## Kinase engagement by 100 nM zanubrutinib in human MV4-11 cells, measured by XO44 probe competition

This experiment asks which kinases zanubrutinib occupies inside living MV4-11 acute myeloid leukaemia cells. Cells received the drug or vehicle before the broad-spectrum covalent kinase probe XO44, and the probe-labelled proteins were enriched through a biotin click reaction and streptavidin capture, then measured by label-free mass spectrometry. Zanubrutinib covalently blocks BTK, a TEC-family tyrosine kinase, so kinases it binds show reduced probe labelling.

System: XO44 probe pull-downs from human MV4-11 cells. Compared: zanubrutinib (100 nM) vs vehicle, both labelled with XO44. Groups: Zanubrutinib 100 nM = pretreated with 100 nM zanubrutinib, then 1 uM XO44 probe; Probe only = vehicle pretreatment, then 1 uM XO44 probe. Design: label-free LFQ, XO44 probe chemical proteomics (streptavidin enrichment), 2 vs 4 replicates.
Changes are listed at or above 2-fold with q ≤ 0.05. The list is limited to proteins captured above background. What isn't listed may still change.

Of 181 proteins tested, none was higher and 2 lower in “Zanubrutinib 100 nM” than in “Probe only”.

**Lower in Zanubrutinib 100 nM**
gene	accession	name	fold	same_direction_in	q
TEC	P42680	Tyrosine-protein kinase Tec	160×	2/2	9e-07
BTK	Q06187	Tyrosine-protein kinase BTK	41×	2/2	1e-07

Besides BTK, the closely related TEC-family kinase TEC loses probe labelling, a known off-target of covalent BTK inhibitors that share the same reactive cysteine. The very large fold for TEC likely reflects labelling falling close to the detection limit, so it indicates near-complete occupancy rather than a precise ratio.